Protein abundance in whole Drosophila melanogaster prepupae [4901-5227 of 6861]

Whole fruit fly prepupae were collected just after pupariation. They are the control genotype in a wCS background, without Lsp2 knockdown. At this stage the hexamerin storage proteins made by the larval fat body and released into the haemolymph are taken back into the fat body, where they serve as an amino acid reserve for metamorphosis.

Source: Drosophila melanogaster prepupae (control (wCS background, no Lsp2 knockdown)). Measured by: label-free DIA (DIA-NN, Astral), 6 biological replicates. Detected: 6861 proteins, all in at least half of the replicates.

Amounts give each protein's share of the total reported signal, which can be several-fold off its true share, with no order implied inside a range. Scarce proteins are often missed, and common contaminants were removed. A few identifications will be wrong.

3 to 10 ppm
{"gene name": "18w", "protein name": "18 wheeler"}
{"gene name": "ABCG1", "protein name": "SD03967p"}
{"gene name": "Ac78C", "protein name": "Adenylyl cyclase 78C"}
{"gene name": "Adck5", "protein name": "AarF domain containing kinase 5, isoform A"}
{"gene name": "alpha-Man-IIb", "protein name": "Alpha-mannosidase"}
{"gene name": "amon", "protein name": "Neuroendocrine convertase 2"}
{"gene name": "anon-69Ag", "protein name": "FI19811p1"}
{"gene name": "anon-EST:Posey66", "protein name": "Uncharacterized protein, isoform B"}
{"gene name": "ash2", "protein name": "Set1/Ash2 histone methyltransferase complex subunit ASH2"}
{"gene name": "Atg4b", "protein name": "Cysteine protease"}
{"gene name": "bab2", "protein name": "Protein bric-a-brac 2"}
{"gene name": "BcDNA:SD10385", "protein name": "Solute carrier family 66 member 2"}
{"gene name": "BckdhB", "protein name": "3-methyl-2-oxobutanoate dehydrogenase (2-methylpropanoyl-transferring)"}
{"gene name": "BCL7-like", "protein name": "BCL7-like"}
{"gene name": "BG:DS00941.15", "protein name": "Uncharacterized protein"}
{"gene name": "Boh2", "protein name": "Buddy of Hmr 2, isoform A"}
{"gene name": "BORCS6", "protein name": "BLOC-1 related complex subunit 6, isoform A"}
{"gene name": "BP1058", "protein name": "HDC07203"}
{"gene name": "Brd7-9", "protein name": "Bromodomain containing 7/9"}
{"gene name": "bug", "protein name": "Bunker gear"}
{"gene name": "Ca-beta", "protein name": "Ca2+-channel-protein-beta-subunit, isoform Q"}
{"gene name": "Ca-Ma2d", "protein name": "Ca[2+] channel Muscle-specific alpha2/delta subunit, isoform A"}
{"gene name": "Cad99C", "protein name": "Cadherin-99C"}
{"gene name": "CCDC53", "protein name": "WASH complex subunit 3"}
{"gene name": "Cdc14", "protein name": "protein-tyrosine-phosphatase"}
{"gene name": "Cdk2", "protein name": "Cyclin-dependent kinase 2"}
{"gene name": "Cf2", "protein name": "Chorion transcription factor Cf2"}
{"gene name": "CG13513", "protein name": "IP04672p"}
{"gene name": "CG13805", "protein name": "Chitin-binding type-2 domain-containing protein"}
{"gene name": "CG15018", "protein name": "LP22879p"}
{"gene name": "CG1657", "protein name": "Receptor-mediated endocytosis protein 6 homolog"}
{"gene name": "CG18419", "protein name": "Phospholipid-transporting ATPase"}
{"gene name": "CG1846", "protein name": "phosphatidylinositol-3,4-bisphosphate 4-phosphatase"}
{"gene name": "CG18499", "protein name": "Uncharacterized protein, isoform A"}
{"gene name": "CG30491;CG30495", "protein name": "NADP-retinol dehydrogenase"}
{"gene name": "CG3634", "protein name": "Protein ST7 homolog"}
{"gene name": "CG3817", "protein name": "RRP15-like protein"}
{"gene name": "CG4743", "protein name": "S-adenosylmethionine mitochondrial carrier protein homolog"}
{"gene name": "CG6994", "protein name": "RNA helicase"}
{"gene name": "CG7065", "protein name": "Uncharacterized protein CG7065"}
{"gene name": "CG8611", "protein name": "Probable ATP-dependent RNA helicase CG8611"}
{"gene name": "CG9776", "protein name": "Zinc finger matrin-type protein CG9776"}
{"gene name": "CG9849", "protein name": "PRADC1-like protein"}
{"gene name": "chas", "protein name": "Chascon, isoform A"}
{"gene name": "cnir", "protein name": "Protein cornichon homolog 4"}
{"gene name": "Cog1", "protein name": "Conserved oligomeric Golgi complex subunit 1"}
{"gene name": "Coprox", "protein name": "Oxygen-dependent coproporphyrinogen-III oxidase"}
{"gene name": "cpo", "protein name": "Protein couch potato"}
{"gene name": "Cpr78Cb", "protein name": "Cuticular protein 78Cb, isoform A"}
{"gene name": "cpx", "protein name": "Complexin"}
{"gene name": "csul", "protein name": "Protein arginine N-methyltransferase 5"}
{"gene name": "CT14230", "protein name": "DUF753 domain-containing protein"}
{"gene name": "CT22687", "protein name": "Uncharacterized protein, isoform F"}
{"gene name": "CT28709", "protein name": "Uncharacterized protein, isoform A"}
{"gene name": "cv-c", "protein name": "Crossveinless c, isoform C"}
{"gene name": "CYLD", "protein name": "ubiquitinyl hydrolase 1"}
{"gene name": "Cyp4d8", "protein name": "Cytochrome P450 4d8"}
{"gene name": "Cyp6t1", "protein name": "Probable cytochrome P450 6t1"}
{"gene name": "Cyp6v1", "protein name": "Probable cytochrome P450 6v1"}
{"gene name": "cysu", "protein name": "Curly Su"}
{"gene name": "d4", "protein name": "D4, isoform D"}
{"gene name": "Dark", "protein name": "Apoptosome protein Dark"}
{"gene name": "DCTN6-p27", "protein name": "Dynactin subunit 6"}
{"gene name": "Dgkepsilon", "protein name": "Diacylglycerol kinase"}
{"gene name": "dgt1", "protein name": "KAT8 regulatory NSL complex subunit 2"}
{"gene name": "dib", "protein name": "Cytochrome P450 302a1, mitochondrial"}
{"gene name": "Dlip3", "protein name": "Dorsal interacting protein 3"}
{"gene name": "dlp", "protein name": "Dally-like, isoform C"}
{"gene name": "Dmel\\CG10226", "protein name": "Uncharacterized protein, isoform A"}
{"gene name": "Dmel\\CG10300", "protein name": "CRAL-TRIO domain-containing protein"}
{"gene name": "Dmel\\CG10337", "protein name": "ascorbate ferrireductase (transmembrane)"}
{"gene name": "Dmel\\CG10725", "protein name": "Chitin-binding type-2 domain-containing protein"}
{"gene name": "Dmel\\CG11110", "protein name": "Mitochondrial inner membrane protease subunit 2"}
{"gene name": "Dmel\\CG11180", "protein name": "Uncharacterized protein, isoform A"}
{"gene name": "Dmel\\CG11257", "protein name": "cytochrome-b5 reductase"}
{"gene name": "Dmel\\CG11699", "protein name": "Transmembrane protein 242"}
{"gene name": "Dmel\\CG11710", "protein name": "Uncharacterized protein, isoform B"}
{"gene name": "Dmel\\CG11790", "protein name": "Uncharacterized protein, isoform C"}
{"gene name": "Dmel\\CG11839", "protein name": "Zinc finger protein 830"}
{"gene name": "Dmel\\CG11951", "protein name": "Aminopeptidase"}
{"gene name": "Dmel\\CG11964", "protein name": "LD41978p"}
{"gene name": "Dmel\\CG12025", "protein name": "RH22148p"}
{"gene name": "Dmel\\CG12075", "protein name": "LP09875p"}
{"gene name": "Dmel\\CG12134", "protein name": "WD repeat-containing protein 89"}
{"gene name": "Dmel\\CG12241", "protein name": "RUN and TBC1 domain-containing protein 3"}
{"gene name": "Dmel\\CG12643", "protein name": "Uncharacterized protein"}
{"gene name": "Dmel\\CG1271", "protein name": "Putative glycerol kinase 5"}
{"gene name": "Dmel\\CG12713", "protein name": "CDAN1-interacting nuclease 1"}
{"gene name": "Dmel\\CG13082", "protein name": "FI23988p1"}
{"gene name": "Dmel\\CG14277", "protein name": "Uncharacterized protein, isoform A"}
{"gene name": "Dmel\\CG14830", "protein name": "FI19525p1"}
{"gene name": "Dmel\\CG15046", "protein name": "FI18411p1"}
{"gene name": "Dmel\\CG15255", "protein name": "Metalloendopeptidase"}
{"gene name": "Dmel\\CG15653", "protein name": "FI16623p1"}
{"gene name": "Dmel\\CG1575", "protein name": "LD45266p"}
{"gene name": "Dmel\\CG15818", "protein name": "LP02603p"}
{"gene name": "Dmel\\CG16713", "protein name": "RH15675p"}
{"gene name": "Dmel\\CG17249", "protein name": "LD14179p"}
{"gene name": "Dmel\\CG17816", "protein name": "Nuclear protein MDM1"}
{"gene name": "Dmel\\CG1941", "protein name": "Acyltransferase"}
{"gene name": "Dmel\\CG2006", "protein name": "tRNA-uridine aminocarboxypropyltransferase 1"}
{"gene name": "Dmel\\CG2818", "protein name": "LD22655p"}
{"gene name": "Dmel\\CG2875", "protein name": "LD21615p"}
{"gene name": "Dmel\\CG2921", "protein name": "Sugar phosphate phosphatase"}
{"gene name": "Dmel\\CG2924", "protein name": "LD28546p"}
{"gene name": "Dmel\\CG2938", "protein name": "LD22456p"}
{"gene name": "Dmel\\CG3091", "protein name": "RH61816p"}
{"gene name": "Dmel\\CG31689", "protein name": "FI05237p"}
{"gene name": "Dmel\\CG33510", "protein name": "CHK kinase-like domain-containing protein"}
{"gene name": "Dmel\\CG33635", "protein name": "Vesicle transport protein"}
{"gene name": "Dmel\\CG34284", "protein name": "HDC14388"}
{"gene name": "Dmel\\CG3638", "protein name": "Protein tweety homolog"}
{"gene name": "Dmel\\CG3679", "protein name": "Uncharacterized protein, isoform A"}
{"gene name": "Dmel\\CG3704", "protein name": "GPN-loop GTPase"}
{"gene name": "Dmel\\CG4036", "protein name": "Uncharacterized protein, isoform A"}
{"gene name": "Dmel\\CG42380", "protein name": "GH02741p3"}
{"gene name": "Dmel\\CG4467", "protein name": "Uncharacterized protein, isoform B"}
{"gene name": "Dmel\\CG4577", "protein name": "Uncharacterized protein, isoform B"}
{"gene name": "Dmel\\CG4607", "protein name": "RH58543p"}
{"gene name": "Dmel\\CG4887", "protein name": "FI21118p1"}
{"gene name": "Dmel\\CG5758", "protein name": "FI05614p"}
{"gene name": "Dmel\\CG6023", "protein name": "LD38082p"}
{"gene name": "Dmel\\CG6034", "protein name": "Amine oxidase domain-containing protein"}
{"gene name": "Dmel\\CG6125", "protein name": "Uncharacterized protein, isoform A"}
{"gene name": "Dmel\\CG6321", "protein name": "LD15494p"}
{"gene name": "Dmel\\CG6329", "protein name": "GEO05126p1"}
{"gene name": "Dmel\\CG6511", "protein name": "IP13783p"}
{"gene name": "Dmel\\CG6928", "protein name": "LD07878p"}
{"gene name": "Dmel\\CG7115", "protein name": "Uncharacterized protein, isoform A"}
{"gene name": "Dmel\\CG7191", "protein name": "Uncharacterized protein, isoform B"}
{"gene name": "Dmel\\CG7222", "protein name": "LD11371p"}
{"gene name": "Dmel\\CG7379", "protein name": "Inhibitor of growth protein"}
{"gene name": "Dmel\\CG7565", "protein name": "FI19480p1"}
{"gene name": "Dmel\\CG7781", "protein name": "GEO08076p1"}
{"gene name": "Dmel\\CG8569", "protein name": "LD16826p"}
{"gene name": "Dmel\\CG9003", "protein name": "Uncharacterized protein, isoform E"}
{"gene name": "Dmel\\CG9631", "protein name": "BcDNA.GH08420"}
{"gene name": "Dmel\\CG9667", "protein name": "RE31520p"}
{"gene name": "Dmel\\CG9921", "protein name": "RE16337p"}
{"gene name": "Dmel\\CG9992", "protein name": "GM01939p"}
{"gene name": "dMPC2", "protein name": "Mitochondrial pyruvate carrier"}
{"gene name": "Dscam2", "protein name": "Down syndrome cell adhesion molecule 2, isoform S"}
{"gene name": "Dus2", "protein name": "Dihydrouridine synthase 2, isoform A"}
{"gene name": "egh", "protein name": "Beta-1,4-mannosyltransferase egh"}
{"gene name": "EMC6", "protein name": "ER membrane protein complex subunit 6"}
{"gene name": "Ephrin", "protein name": "Ephrin"}
{"gene name": "fipi", "protein name": "Factor of interpulse interval"}
{"gene name": "fne", "protein name": "Found in neurons, isoform D"}
{"gene name": "FucT6", "protein name": "Alpha-(1,6)-fucosyltransferase"}
{"gene name": "fw", "protein name": "Furrowed, isoform A"}
{"gene name": "fz2", "protein name": "Frizzled 2, isoform F"}
{"gene name": "Gba1b", "protein name": "Glucosylceramidase"}
{"gene name": "Gcn2", "protein name": "non-specific serine/threonine protein kinase"}
{"gene name": "gprs", "protein name": "Serine-enriched protein"}
{"gene name": "GstE14", "protein name": "Glutathione S-transferase E14"}
{"gene name": "GstT2", "protein name": "Glutathione S transferase T2"}
{"gene name": "GV1", "protein name": "GV1, isoform A"}
{"gene name": "Gyc76C", "protein name": "Receptor-type guanylate cyclase Gyc76C"}
{"gene name": "hdly", "protein name": "Hadley, isoform B"}
{"gene name": "Hel89B", "protein name": "Helicase 89B, isoform B"}
{"gene name": "hfw", "protein name": "Protein halfway"}
{"gene name": "Hgsnat", "protein name": "Heparan-alpha-glucosaminide N-acetyltransferase, isoform A"}
{"gene name": "Hmg-2", "protein name": "High mobility group protein 2"}
{"gene name": "Hnf4", "protein name": "Transcription factor HNF-4 homolog"}
{"gene name": "hpo", "protein name": "Serine/threonine-protein kinase hippo"}
{"gene name": "hppy", "protein name": "Mitogen-activated protein kinase kinase kinase kinase"}
{"gene name": "Hsc20", "protein name": "Heat shock protein cognate 20"}
{"gene name": "Hsp60C", "protein name": "60 kDa heat shock protein homolog 2, mitochondrial"}
{"gene name": "imd", "protein name": "Protein immune deficiency"}
{"gene name": "ImpE1", "protein name": "Ecdysone-inducible gene E1, isoform A"}
{"gene name": "IntS10", "protein name": "Integrator complex subunit 10"}
{"gene name": "IntS8", "protein name": "Integrator complex subunit 8"}
{"gene name": "Irk1", "protein name": "Inwardly rectifying potassium channel 1, isoform F"}
{"gene name": "Jhedup", "protein name": "Carboxylic ester hydrolase"}
{"gene name": "Jon25Biii", "protein name": "Jonah 25Biii"}
{"gene name": "jtb", "protein name": "Jetboil"}
{"gene name": "Kcmf1", "protein name": "E3 ubiquitin-protein ligase Kcmf1"}
{"gene name": "KdelR", "protein name": "ER lumen protein-retaining receptor"}
{"gene name": "klg", "protein name": "Klingon"}
{"gene name": "Klp3A", "protein name": "EG:BACR25B3.9 protein"}
{"gene name": "kraken", "protein name": "Probable serine hydrolase"}
{"gene name": "kz", "protein name": "Probable ATP-dependent RNA helicase kurz"}
{"gene name": "l(2)10685", "protein name": "NOL1/NOP2/Sun domain family member 4"}
{"gene name": "l(2)SH0542", "protein name": "IP20706p"}
{"gene name": "l(3)72Dp", "protein name": "folate gamma-glutamyl hydrolase"}
{"gene name": "Leash", "protein name": "FI02822p"}
{"gene name": "Lectin-galC1", "protein name": "Galactose-specific C-type lectin, isoform A"}
{"gene name": "Lerp", "protein name": "Lysosomal enzyme receptor protein, isoform E"}
{"gene name": "Lip4", "protein name": "Lipase"}
{"gene name": "Lipt2", "protein name": "Putative lipoyltransferase 2, mitochondrial"}
{"gene name": "Lk6", "protein name": "non-specific serine/threonine protein kinase"}
{"gene name": "loj", "protein name": "LD30746p"}
{"gene name": "MED15", "protein name": "Mediator of RNA polymerase II transcription subunit 15"}
{"gene name": "MED18", "protein name": "Mediator of RNA polymerase II transcription subunit 18"}
{"gene name": "MED24", "protein name": "Mediator of RNA polymerase II transcription subunit 24"}
{"gene name": "MED25", "protein name": "Mediator of RNA polymerase II transcription subunit 25"}
{"gene name": "Mef2", "protein name": "Myocyte-specific enhancer factor 2"}
{"gene name": "Mettl14", "protein name": "N(6)-adenosine-methyltransferase non-catalytic subunit METTL14"}
{"gene name": "Mettl3", "protein name": "N(6)-adenosine-methyltransferase MT-A70-like protein"}
{"gene name": "mio", "protein name": "GATOR2 complex protein Mio"}
{"gene name": "mip40", "protein name": "LD06557p"}
{"gene name": "Mipp2", "protein name": "Multiple inositol polyphosphate phosphatase 1"}
{"gene name": "Mob4", "protein name": "MOB kinase activator 4, isoform B"}
{"gene name": "Mondo", "protein name": "LD38259p"}
{"gene name": "Mp", "protein name": "Multiplexin, isoform B"}
{"gene name": "Mpv17", "protein name": "Mitochondrial inner membrane protein Mpv17"}
{"gene name": "mRF1", "protein name": "LD18447p"}
{"gene name": "mrj", "protein name": "Mrj, isoform E"}
{"gene name": "mRpL33", "protein name": "Large ribosomal subunit protein bL33m"}
{"gene name": "mRpL36", "protein name": "Ribosomal protein"}
{"gene name": "mRpS4", "protein name": "U3 small nucleolar ribonucleoprotein protein IMP3"}
{"gene name": "mRRF2", "protein name": "Ribosome-releasing factor 2, mitochondrial"}
{"gene name": "Mterf4", "protein name": "RE18748p"}
{"gene name": "mTerf5", "protein name": "Transcription termination factor 5, mitochondrial"}
{"gene name": "mv", "protein name": "Lysosomal-trafficking regulator"}
{"gene name": "Myt1", "protein name": "Membrane-associated tyrosine- and threonine-specific cdc2-inhibitory kinase"}
{"gene name": "Naa30A", "protein name": "N-alpha-acetyltransferase 30A"}
{"gene name": "Nab2", "protein name": "Zinc finger CCCH domain-containing protein 14"}
{"gene name": "NdufAF3", "protein name": "NADH dehydrogenase [ubiquinone] 1 alpha subcomplex assembly factor 3"}
{"gene name": "nej", "protein name": "histone acetyltransferase"}
{"gene name": "Nepl14", "protein name": "GH14155p"}
{"gene name": "Neurl4", "protein name": "Neuralized E3 ubiquitin protein ligase 4"}
{"gene name": "Nha1", "protein name": "LP02791p"}
{"gene name": "Npc1b", "protein name": "NPC intracellular cholesterol transporter 1 homolog 1b"}
{"gene name": "Nrx-1", "protein name": "Neurexin 1"}
{"gene name": "nSMase", "protein name": "Putative neutral sphingomyelinase"}
{"gene name": "ntc", "protein name": "Protein nutcracker"}
{"gene name": "Nup35", "protein name": "Nucleoporin Nup35"}
{"gene name": "Obp83cd", "protein name": "Odorant-binding protein 83cd"}
{"gene name": "OXA1L", "protein name": "BcDNA.GH02220"}
{"gene name": "Patronin", "protein name": "Patronin, isoform O"}
{"gene name": "Pcyt1", "protein name": "choline-phosphate cytidylyltransferase"}
{"gene name": "Pde1c", "protein name": "Phosphodiesterase"}
{"gene name": "Pdk1", "protein name": "3-phosphoinositide-dependent protein kinase 1"}
{"gene name": "Pex11c", "protein name": "Peroxin 11c, isoform B"}
{"gene name": "Pez", "protein name": "Pez, isoform A"}
{"gene name": "Pi3K59F", "protein name": "Phosphatidylinositol 3-kinase catalytic subunit type 3"}
{"gene name": "pigeon", "protein name": "Protein pigeon"}
{"gene name": "pinta", "protein name": "Retinol-binding protein pinta"}
{"gene name": "pita", "protein name": "Zinc finger protein pita"}
{"gene name": "Plp", "protein name": "Pericentrin-like protein, isoform P"}
{"gene name": "Polr2M", "protein name": "Gdown1"}
{"gene name": "ppan", "protein name": "Protein Peter pan"}
{"gene name": "ppk26", "protein name": "Pickpocket 26"}
{"gene name": "pps", "protein name": "Protein partner of snf, isoform B"}
{"gene name": "prd1", "protein name": "Pruning defect 1, isoform B"}
{"gene name": "Prim2", "protein name": "DNA primase large subunit"}
{"gene name": "Prosap", "protein name": "Prosap, isoform D"}
{"gene name": "Prp38", "protein name": "Pre-mRNA-splicing factor 38"}
{"gene name": "Prx4", "protein name": "thioredoxin-dependent peroxiredoxin"}
{"gene name": "Ptp36E", "protein name": "Protein tyrosine phosphatase 36E, isoform A"}
{"gene name": "Pus10", "protein name": "Putative tRNA pseudouridine synthase Pus10"}
{"gene name": "Rab40", "protein name": "RE54550p"}
{"gene name": "RabX4", "protein name": "Ras-related protein Rab-1"}
{"gene name": "Raf", "protein name": "Raf homolog serine/threonine-protein kinase Raf"}
{"gene name": "Rbp", "protein name": "RIM-binding protein, isoform K"}
{"gene name": "Rcd5", "protein name": "GH01794p"}
{"gene name": "rdog", "protein name": "LD17001p"}
{"gene name": "red", "protein name": "LD22649p"}
{"gene name": "Regnase-1", "protein name": "LD08718p"}
{"gene name": "Rgk3", "protein name": "Rad, Gem/Kir family member 3, isoform C"}
{"gene name": "RhoGAP5A", "protein name": "Rho GTPase activating protein at 5A, isoform B"}
{"gene name": "Rhp", "protein name": "LD12055p"}
{"gene name": "rig", "protein name": "Gem-associated protein 5"}
{"gene name": "Rlip", "protein name": "RalA-binding protein 1"}
{"gene name": "RluA-2", "protein name": "RluA pseudouridine synthase 2, isoform C"}
{"gene name": "RN-tre", "protein name": "Related to the N terminus of tre oncogene, isoform A"}
{"gene name": "Rrp47", "protein name": "Nuclear nucleic acid-binding protein C1D"}
{"gene name": "rst", "protein name": "Irregular chiasm C-roughest protein"}
{"gene name": "Rtel1", "protein name": "Regulator of telomere elongation helicase 1 homolog"}
{"gene name": "rumi", "protein name": "O-glucosyltransferase rumi"}
{"gene name": "sad", "protein name": "Cytochrome P450 315a1, mitochondrial"}
{"gene name": "Sap130", "protein name": "Sin3A-associated protein 130, isoform G"}
{"gene name": "Sas10", "protein name": "Something about silencing protein 10"}
{"gene name": "Sdr", "protein name": "FI18055p1"}
{"gene name": "Septin4", "protein name": "Septin"}
{"gene name": "Sf3b5", "protein name": "Splicing factor 3B subunit 5"}
{"gene name": "sigmar", "protein name": "Protein salivary glands marred"}
{"gene name": "simj", "protein name": "Simjang, isoform D"}
{"gene name": "Smr", "protein name": "Smrter, isoform G"}
{"gene name": "Smyd4-1", "protein name": "SET and MYND domain containing, class 4, member 1, isoform B"}
{"gene name": "sNPF", "protein name": "Short neuropeptide F"}
{"gene name": "sordd2", "protein name": "RING-type E3 ubiquitin transferase"}
{"gene name": "Sos", "protein name": "Protein son of sevenless"}
{"gene name": "spartin", "protein name": "Protein spartin"}
{"gene name": "Spf45", "protein name": "Splicing factor 45"}
{"gene name": "sra", "protein name": "Protein sarah"}
{"gene name": "SREBP", "protein name": "LP12374p"}
{"gene name": "sro", "protein name": "Short-chain dehydrogenase/reductase"}
{"gene name": "stc", "protein name": "Protein shuttle craft"}
{"gene name": "stck", "protein name": "LIM domain-containing protein"}
{"gene name": "sti", "protein name": "non-specific serine/threonine protein kinase"}
{"gene name": "stnB", "protein name": "Stoned B, isoform H"}
{"gene name": "Strump", "protein name": "WASH complex subunit homolog 5"}
{"gene name": "Su(fu)", "protein name": "Suppressor of fused homolog"}
{"gene name": "Su(var)2-10", "protein name": "Suppressor of variegation 2-10, isoform I"}
{"gene name": "Syt7", "protein name": "Synaptotagmin 7, isoform A"}
{"gene name": "tai", "protein name": "Taiman, isoform F"}
{"gene name": "Tbc1d22", "protein name": "LD44506p"}
{"gene name": "tefu", "protein name": "Serine/threonine-protein kinase ATM"}
{"gene name": "Tfb1", "protein name": "General transcription factor IIH subunit 1"}
{"gene name": "TH1", "protein name": "Negative elongation factor D"}
{"gene name": "thoc7", "protein name": "THO complex protein 7"}
{"gene name": "Tim14", "protein name": "Mitochondrial import inner membrane translocase subunit TIM14"}
{"gene name": "Timp", "protein name": "Tissue inhibitor of metalloproteinase"}
{"gene name": "Tmtc4", "protein name": "Protein O-mannosyl-transferase Tmtc4"}
{"gene name": "TpnC41C", "protein name": "Troponin C, isoform 1"}
{"gene name": "trr", "protein name": "Histone-lysine N-methyltransferase trr"}
{"gene name": "Tsf3", "protein name": "Transferrin"}
{"gene name": "Ufsp1", "protein name": "Probable Ufm1-specific protease 1"}
{"gene name": "Usp20-33", "protein name": "Ubiquitin carboxyl-terminal hydrolase"}
{"gene name": "Uxs", "protein name": "UDP-glucuronate decarboxylase"}
{"gene name": "VAChT", "protein name": "Vesicular acetylcholine transporter"}
{"gene name": "vap", "protein name": "GH13542p"}
{"gene name": "Vps11", "protein name": "Vacuolar protein sorting-associated protein 11 homolog"}
{"gene name": "Vps28", "protein name": "Vacuolar protein sorting-associated protein 28 homolog"}
{"gene name": "Vps50", "protein name": "FI23003p1"}
{"gene name": "Vps52", "protein name": "Vacuolar protein sorting-associated protein 52 homolog"}
{"gene name": "Vps53", "protein name": "Vacuolar protein sorting-associated protein 53 homolog"}
{"gene name": "Whamy", "protein name": "WHAMM and JMY related, isoform D"}
{"gene name": "Wwox", "protein name": "WW domain-containing oxidoreductase"}
{"gene name": "Xe7", "protein name": "Xe7, isoform A"}
{"gene name": "Yqy", "protein name": "SD10554p"}
{"gene name": "Ythdf", "protein name": "YTH domain-containing family protein"}
{"gene name": "Zfrp8", "protein name": "Zinc finger protein RP-8, isoform A"}
{"gene name": "Zip102B", "protein name": "Zinc/iron regulated transporter-related protein 102B, isoform E"}
{"gene name": "Zip89B", "protein name": "FI18611p1"}